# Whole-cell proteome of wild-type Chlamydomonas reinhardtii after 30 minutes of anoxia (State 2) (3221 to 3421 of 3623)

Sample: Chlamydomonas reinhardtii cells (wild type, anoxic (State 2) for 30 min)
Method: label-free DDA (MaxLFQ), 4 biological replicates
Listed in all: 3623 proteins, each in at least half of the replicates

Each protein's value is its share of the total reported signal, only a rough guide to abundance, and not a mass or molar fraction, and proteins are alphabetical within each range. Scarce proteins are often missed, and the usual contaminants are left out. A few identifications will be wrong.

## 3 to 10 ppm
CFAP126 – Protein Flattop homolog
CHLRE_01g008550v5 – __unknown protein__
CHLRE_01g017500v5 – __unknown protein__ aka Cre01.g017500_4532.1
CHLRE_01g018200v5 – Putative Acyl-CoA N-acyltransferase
CHLRE_01g025400v5 – HYDIN Hydrocephalus 3-Like Protein Hydin aka HYDIN1 aka Cre01.g025400_4532.1
CHLRE_01g032450v5 – __unknown protein__ aka Cre01.g032450_4532.1
CHLRE_01g032500v5 – DNJ8 DnaJ-like protein aka TPR2 aka Cre01.g032500_4532.1
CHLRE_01g070932v5 – __unknown protein__ aka Cre01.g070932_4532.1
CHLRE_02g073750v5 – KLP1 Kinesin motor protein aka Cre02.g073750_4532.1
CHLRE_02g074900v5 – __unknown protein__ aka Cre02.g074900_4532.1
CHLRE_02g091450v5 – __unknown protein__ aka MRPS4 aka Cre02.g091450_4532.1
CHLRE_02g093300v5 – __unknown protein__ aka Cre02.g093300_4532.2
CHLRE_02g095082v5 – __unknown protein__ aka Cre02.g095082_4532.1
CHLRE_02g107950v5 – __unknown protein__ aka Cre02.g107950_4532.1
CHLRE_02g141626v5 – __unknown protein__
CHLRE_02g141706v5 – __unknown protein__
CHLRE_02g144000v5 – Indigoidine synthase
CHLRE_02g146000v5 – __unknown protein__
CHLRE_03g145107v5 – __unknown protein__ aka Cre03.g145107_4532.1
CHLRE_03g146507v5 – Serine palmitoyltransferase aka SPT2 aka Cre03.g146507_4532.2
CHLRE_03g159400v5 – __unknown protein__ aka Cre03.g159400_4532.1 aka Cre03.g159400.t1.2
CHLRE_03g172700v5 – __unknown protein__ aka Cre03.g172700_4532.1
CHLRE_03g175000v5 – RPH3 3'-5' Exoribonuclease PH component of the Exosome aka Cre03.g175000_4532.1
CHLRE_03g176800v5 – FPG1 Putative folylpolyglutamate synthase
CHLRE_03g180650v5 – DEG7 Deg protease aka Cre03.g180650_4532.1
CHLRE_03g185300v5 – Galactokinase aka Cre03.g185300_4532.1
CHLRE_03g188450v5 – PTX2 Phototaxis regulator aka Cre03.g188450_4532.1
CHLRE_03g189450v5 – __unknown protein__ aka Cre03.g189450_4532.1
CHLRE_03g191900v5 – __unknown protein__ aka Cre03.g191900_4532.1
CHLRE_03g197400v5 – SLP1 Sel-1 like protein
CHLRE_03g203233v5 – __unknown protein__
CHLRE_04g213500v5 – tRNA (guanine-N7)-methyltransferase
CHLRE_04g217929v5 – __unknown protein__ aka Cre04.g217929_4532.1
CHLRE_04g223000v5 – HLM9 Histone-lysine N-methyltransferase
CHLRE_05g241400v5 – __unknown protein__ aka Cre05.g241400_4532.1
CHLRE_05g242178v5 – __unknown protein__ aka Cre05.g242178_4532.1
CHLRE_06g254600v5 – __unknown protein__
CHLRE_06g260850v5 – NOP14 Nucleolar protein
CHLRE_06g263800v5 – Putative splicing endonuclease positive effecto
CHLRE_06g265850v5 – CTPA2 tail-specific protease aka CTPC1 aka Cre06.g265850_4532.1
CHLRE_06g269350v5 – __unknown protein__ aka Cre06.g269350_4532.1
CHLRE_06g293250v5 – __unknown protein__ aka Cre06.g293250_4532.1
CHLRE_06g298300v5 – MRL1 rbcL mRNA stabilization factor aka Cre06.g298300_4532.1
CHLRE_07g313500v5 – __unknown protein__ aka NUP214 aka Cre07.g313500_4532.1
CHLRE_07g318350v5 – CGL64 Conserved in the Green Lineage aka Cre07.g318350_4532.1
CHLRE_07g318702v5 – __unknown protein__ aka Cre07.g318702_4532.1
CHLRE_07g325600v5 – GRX5 Glutaredoxin, CGFS type aka Cre07.g325600_4532.1
CHLRE_07g331850v5 – __unknown protein__
CHLRE_07g338250v5 – __unknown protein__ aka Cre07.g338250_4532.1
CHLRE_07g338350v5 – CPLD50 Conserved in the Plant Lineage and Diatoms aka Cre07.g338350_4532.1 aka Cre07.g338350_4532.2
CHLRE_08g376150v5 – CGL150 Conserved in the Green Lineage
CHLRE_09g386350v5 – __unknown protein__ aka Cre09.g386350_4532.1
CHLRE_09g393350v5 – __unknown protein__ aka Cre09.g393350_4532.1
CHLRE_09g393800v5 – __unknown protein__ aka Cre09.g393800_4532.1
CHLRE_09g395600v5 – __unknown protein__
CHLRE_09g399402v5 – Cytochrome P450
CHLRE_09g403293v5 – 5-Formyltetrahydrofolate cycloligase
CHLRE_09g412750v5 – __unknown protein__
CHLRE_09g415300v5 – GT90 family protein 19
CHLRE_10g420150v5 – __unknown protein__ aka Cre10.g420150_4532.1
CHLRE_10g422450v5 – GGT1 Glycogenin glucosyltransferase aka PGSIP6 aka Cre10.g422450_4532.1
CHLRE_10g428678v5 – tRNA uridine 5-carboxymethylaminomethyl modification enzyme
CHLRE_10g432400v5 – OPR46 OctotricoPeptide Repeat Protein aka Cre10.g432400_4532.1
CHLRE_10g443300v5 – CNK5 NimA-related protein kinase aka Cre10.g443300_4532.1
CHLRE_10g444000v5 – __unknown protein__ aka Cre10.g444000_4532.1 aka Cre10.g444000_4532.2
CHLRE_10g444450v5 – SSA17 cilia-sensing, structure and/or assembly aka Cre10.g444450_4532.1
CHLRE_10g446350v5 – CGLD14 Conserved in the Green Lineage and Diatoms aka Cre10.g446350_4532.1
CHLRE_10g447350v5 – SEC23B COP-II coat subunit
CHLRE_10g448600v5 – __unknown protein__ aka Cre10.g448600_4532.3
CHLRE_10g451000v5 – Queuine tRNA-ribosyltransferase
CHLRE_10g452600v5 – __unknown protein__ aka Cre10.g452600_4532.1
CHLRE_10g453350v5 – __unknown protein__
CHLRE_10g456900v5 – Purine 5'-nucleotidase
CHLRE_11g467553v5 – __unknown protein__ aka Cre11.g467553_4532.2
CHLRE_11g467556v5 – __unknown protein__ aka Cre11.g467556_4532.1
CHLRE_11g467769v5 – __unknown protein__
CHLRE_11g467785v5 – __unknown protein__
CHLRE_11g468350v5 – __unknown protein__
CHLRE_11g477100v5 – FAP97 Flagellar Associated Protein 97 aka Cre11.g477100_4532.1
CHLRE_12g500450v5 – TPD1 2',5'-phosphodiesterase aka Cre12.g500450_4532.1
CHLRE_12g506050v5 – __unknown protein__
CHLRE_12g509350v5 – FAP238 Flagellar Associated Protein 238 aka Cre12.g509350_4532.1
CHLRE_12g512400v5 – __unknown protein__
CHLRE_12g518300v5 – Pre-mRNA splicing factor aka Cre12.g518300_4532.1
CHLRE_12g519550v5 – OPR53 OctotricoPeptide Repeat Protein aka Cre12.g519550_4532.1
CHLRE_12g537850v5 – CCB2 conserved protein required for cyt b6 assembly
CHLRE_12g541750v5 – ZPD1 Putative zeta-phytoene desaturase aka Cre12.g541750_4532.1
CHLRE_12g545177v5 – __unknown protein__ aka Cre12.g545177_4532.1
CHLRE_12g551100v5 – __unknown protein__
CHLRE_13g564950v5 – EFG13 Ribosomal protein S5/Elongation Factor G/III/V family protein aka Cre13.g564950_4532.2
CHLRE_13g582250v5 – __unknown protein__ aka Cre13.g582250_4532.1
CHLRE_13g584400v5 – FAP189 Coiled-Coil Flagellar Associated Protein 189 aka Cre13.g584400_4532.1
CHLRE_13g586450v5 – N-acetyltransferase aka Cre13.g586450_4532.2 aka Cre13.g586450.t1.2
CHLRE_13g590650v5 – __unknown protein__ aka Cre13.g590650_4532.1
CHLRE_15g639750v5 – OPR94 OctotricoPeptide Repeat Protein
CHLRE_15g640400v5 – OPR98 OctotricoPeptide Repeat Protein aka NCC2 aka Cre15.g640400_4532.1
CHLRE_16g670261v5 – __unknown protein__ aka Cre16.g670261_4532.1
CHLRE_16g674050v5 – ADH12 Alcohol dehydrogenase aka Cre16.g674050_4532.1
CHLRE_16g678437v5 – __unknown protein__
CHLRE_16g680588v5 – __unknown protein__ aka Cre16.g680588_4532.1
CHLRE_16g683950v5 – SRP1 Alpha Subunit of the SRP Receptor aka Cre16.g683950_4532.1
CHLRE_16g687294v5 – __unknown protein__ aka FTRV1 aka Cre16.g687294_4532.1
CHLRE_16g692050v5 – SYP3 ER-Golgi Qa-SNARE protein, Syntaxin5/Syx5/Sed5/Syp3-family (Qa.II) aka Cre16.g692050_4532.1
CHLRE_17g699600v5 – SBP2 Sugar bisphosphatase aka Cre17.g699600_4532.1
CHLRE_17g705550v5 – __unknown protein__ aka Cre17.g705550_4532.1
CHLRE_17g707300v5 – PGA3 Phospholipid/glycerol acyltransferase aka Cre17.g707300_4532.1
CHLRE_17g718600v5 – __unknown protein__ aka Cre17.g718600_4532.2
CHLRE_17g718850v5 – RFA1 Replication protein A, 70 kDa DNA-binding subunit aka Cre17.g718850_4532.1
CHLRE_17g720750v5 – TRF4 Class-II RNA nucleotidyl transferase aka Cre17.g720750_4532.1
CHLRE_17g729750v5 – N-acetyltransferase related to GCN5
CHLRE_17g741100v5 – __unknown protein__
CHLRE_17g744447v5 – __unknown protein__
CHLRE_26g756597v5 – __unknown protein__
Cre01.g065822.t1.1 – IFT122 Intraflagellar Transport Protein aka Cre01.g065822_4532.1
Cre01.g800102_4532.1 – __unknown protein__
Cre03.g183850.t1.2 – FDX6 Apoferredoxin, chloroplast precursor aka Cre03.g183850_4532.1
Cre06.g800642_4532.1 – __unknown protein__
Cre10.g449250.t1.2 – KAP1 Kinesin II Associated Protein 1 aka Cre10.g449250_4532.1
Cre15.g801795_4532.1 – __unknown protein__
DHC10 – Dynein-1-beta heavy chain, flagellar inner arm I1 complex
TUBG – Tubulin gamma chain

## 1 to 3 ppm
ARSA2 – ATPase ARSA2
CHLRE_01g006150v5 – EFG9 Putative organellar translation elongation factor/peptide-chain release factor
CHLRE_01g009550v5 – N-acetyltransferase
CHLRE_01g016950v5 – __unknown protein__ aka Cre01.g016950_4532.1
CHLRE_01g021450v5 – TPR4 Tetratricopeptide-repeat protein protein
CHLRE_01g022600v5 – CGL13 Conserved in the Green Lineage
CHLRE_01g024100v5 – __unknown protein__ aka Cre01.g024100_4532.1
CHLRE_01g030550v5 – possible ubiquitin-proteasome pathway protein aka Cre01.g030550_4532.1
CHLRE_01g039850v5 – CGL48 conserved protein related to lysine decarboxylase domain
CHLRE_02g078885v5 – __unknown protein__ aka Cre02.g078885_4532.1
CHLRE_02g090100v5 – __unknown protein__ aka Cre02.g090100_4532.1
CHLRE_02g092550v5 – TPR1 Tetratricopeptide-repeat protein protein aka Cre02.g092550_4532.1
CHLRE_02g096400v5 – __unknown protein__ aka NDUFAF7 aka Cre02.g096400_4532.1
CHLRE_02g102100v5 – S-adenosyl-L-methionine-dependent methyltransferase aka Cre02.g102100_4532.1
CHLRE_02g119000v5 – PEX19 Putative peroxisome biogenesis protein aka Cre02.g119000_4532.1
CHLRE_02g142246v5 – __unknown protein__ aka Cre02.g142246_4532.1
CHLRE_03g146267v5 – __unknown protein__ aka Cre03.g146267_4532.1
CHLRE_03g152950v5 – PUS12 RNA pseudouridine synthase aka Cre03.g152950_4532.1
CHLRE_03g153750v5 – __unknown protein__ aka Cre03.g153750_4532.2
CHLRE_03g158150v5 – __unknown protein__ aka Cre03.g158150_4532.1
CHLRE_03g194300v5 – __unknown protein__ aka NDUFAF6 aka Cre03.g194300_4532.1
CHLRE_03g205650v5 – __unknown protein__ aka Cre03.g205650_4532.1
CHLRE_05g246552v5 – __unknown protein__
CHLRE_06g267500v5 – __unknown protein__
CHLRE_06g283500v5 – __unknown protein__
CHLRE_06g284000v5 – __unknown protein__ aka Cre06.g284000_4532.1
CHLRE_06g286000v5 – __unknown protein__ aka Cre06.g286000_4532.1
CHLRE_06g294200v5 – __unknown protein__
CHLRE_06g302600v5 – __unknown protein__ aka Cre06.g302600_4532.1
CHLRE_07g327079v5 – __unknown protein__
CHLRE_07g351300v5 – __unknown protein__ aka Cre07.g351300_4532.1
CHLRE_08g360600v5 – ERM4 ERD4-related membrane protein aka Cre08.g360600_4532.1
CHLRE_08g364400v5 – __unknown protein__
CHLRE_08g373050v5 – BCC3 Acetyl-CoA biotin carboxyl carrier
CHLRE_08g374300v5 – CGL115 Conserved in the Green Lineage aka Cre08.g374300_4532.2
CHLRE_08g379450v5 – __unknown protein__ aka Cre08.g379450_4532.1
CHLRE_08g385300v5 – HLM14 Histone-lysine N-methyltransferase
CHLRE_09g388060v5 – VDR1 violaxanthin de-epoxidase related, chloroplast aka Cre09.g388060_4532.1
CHLRE_09g395028v5 – __unknown protein__
CHLRE_09g395769v5 – FAP177 Flagellar Associated Protein 177 aka Cre09.g395769_4532.2
CHLRE_09g411250v5 – __unknown protein__ aka Cre09.g411250_4532.1
CHLRE_09g411800v5 – __unknown protein__ aka Cre09.g411800.t2.1
CHLRE_09g412300v5 – TIM16 Presequence translocase-associated protein import motor subunit aka PAM16 aka Cre09.g412300_4532.1
CHLRE_10g437100v5 – __unknown protein__ aka Cre10.g437100_4532.1
CHLRE_10g457000v5 – CYN65 Cyclophilin aka Cre10.g457000_4532.1
CHLRE_11g467616v5 – IFT56 Intraflagellar Transport Protein 56 aka Cre11.g467616_4532.1
CHLRE_11g479450v5 – __unknown protein__
CHLRE_12g488100v5 – UPF3 UPF3 regulator of nonsense transcripts, NMD protein aka Cre12.g488100_4532.1
CHLRE_12g493900v5 – __unknown protein__
CHLRE_12g496950v5 – __unknown protein__ aka Cre12.g496950_4532.1 aka Cre12.g496950_4532.2
CHLRE_12g498150v5 – __unknown protein__ aka Cre12.g498150_4532.1
CHLRE_12g499750v5 – __unknown protein__ aka Cre12.g499750_4532.1
CHLRE_12g507450v5 – SYP4 Trans-Golgi network Qa-SNARE protein aka Cre12.g507450_4532.1
CHLRE_12g510550v5 – __unknown protein__ aka Cre12.g510550_4532.1
CHLRE_12g514900v5 – TIM10 Mitochondrial inner membrane translocase subunit aka Cre12.g514900_4532.1
CHLRE_12g515500v5 – __unknown protein__ aka Cre12.g515500_4532.1
CHLRE_12g520250v5 – PAF1 RNA polymerase II-associated factor 1 aka Cre12.g520250_4532.1
CHLRE_12g535700v5 – HSP70D Heat shock protein 70D aka Cre12.g535700_4532.1
CHLRE_12g544600v5 – __unknown protein__
CHLRE_13g568750v5 – __unknown protein__ aka Cre13.g568750_4532.1
CHLRE_13g580550v5 – putative N-methyltransferase
CHLRE_13g587800v5 – __unknown protein__
CHLRE_14g615450v5 – __unknown protein__ aka MRPL117 aka Cre14.g615450_4532.1
CHLRE_14g621300v5 – __unknown protein__ aka Cre14.g621300_4532.3
CHLRE_16g647500v5 – Peptidase M16 family protein
CHLRE_16g652900v5 – __unknown protein__ aka Cre16.g652900_4532.1
CHLRE_16g662750v5 – __unknown protein__ aka THB11 aka Cre16.g662750_4532.1
CHLRE_16g665450v5 – FAP48 Ryanodine-inositol 1,4,5-triphosphate receptor Ca2+ channel aka RYR1 aka Cre16.g665450_4532.1
CHLRE_16g670617v5 – __unknown protein__ aka Cre16.g670617_4532.1
CHLRE_16g674650v5 – __unknown protein__ aka Cre16.g674650_4532.1
CHLRE_16g687854v5 – FAP5 fasciclin-domain protein aka Cre16.g687854_4532.1
CHLRE_16g690250v5 – PUS18 TruB family RNA pseudouridine synthase aka Cre16.g690250_4532.1
CHLRE_16g690767v5 – __unknown protein__
CHLRE_17g712600v5 – __unknown protein__ aka Cre17.g712600_4532.1
CHLRE_17g714900v5 – CGL11 Conserved in the Green Lineage
CHLRE_17g718350v5 – SRP2 Beta Subunit of the SRP Receptor aka Cre17.g718350_4532.1
CHLRE_17g731100v5 – CPL14 Conserved in the Plant Lineage
CHLRE_17g734150v5 – __unknown protein__ aka Cre17.g734150_4532.1
CHLRE_17g741550v5 – __unknown protein__ aka Cre17.g741550_4532.1
Cre03.g800399_4532.1 – __unknown protein__